## asparagine synthase (glutamine-hydrolyzing) (phzH), Pseudomonas aeruginosa

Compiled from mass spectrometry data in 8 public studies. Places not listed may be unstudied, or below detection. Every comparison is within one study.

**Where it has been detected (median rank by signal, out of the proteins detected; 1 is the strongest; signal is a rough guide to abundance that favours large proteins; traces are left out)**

- pellicle biofilm  #47 of 1800 (1 study)
- cultured cells  #1500 of 2800 (7 studies, 1100 to 2000)

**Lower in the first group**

- piperacillin (4 h) vs untreated 4 h control [Pseudomonas aeruginosa clinical isolate LESB58 grown in cation-adjusted Mueller-Hinton broth]: 1.7-fold (n=4)
- oxaborole-resistant mutant 5 vs wild type [Pseudomonas aeruginosa cultured in LB medium to early stationary phase]: 4.2-fold (n=4)
- oxaborole-resistant mutant 7 vs wild type [Pseudomonas aeruginosa cultured in LB medium to early stationary phase]: 4.8-fold (n=4)
- oxaborole-resistant mutant 10 vs wild type [Pseudomonas aeruginosa cultured in LB medium to early stationary phase]: 4.2-fold (n=4)
- oxaborole-resistant mutant 11 vs wild type [Pseudomonas aeruginosa cultured in LB medium to early stationary phase]: 6.2-fold (n=4)
- nutrient-replete growth vs 48 h nitrogen starvation [Pseudomonas aeruginosa UCBPP-PA14 cells in MOPS minimal medium]: 11-fold (n=4)